## SCO6272 putative secreted FAD-binding protein, Streptomyces coelicolor

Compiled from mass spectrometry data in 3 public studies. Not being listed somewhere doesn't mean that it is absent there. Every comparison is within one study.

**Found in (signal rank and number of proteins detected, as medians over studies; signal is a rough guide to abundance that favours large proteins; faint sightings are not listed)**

- cultured cells; no. 730 of 1900 (2 studies, 280 to 1200)

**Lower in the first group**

- 41 h vs 29 h after inoculation (after vs before phosphate depletion) — mycelium of Streptomyces coelicolor M145 from batch fermentations — 2.6x (n=3)
- M1152 vs M145 at 33 h after inoculation — mycelium of Streptomyces coelicolor M1152 from batch fermentations vs mycelium of Streptomyces coelicolor M145 from batch fermentations — 8.3x (n=3)
- strain 2H1I vs wild type — Streptomyces coelicolor colonies grown on SFM agar — 1.7x (n=3)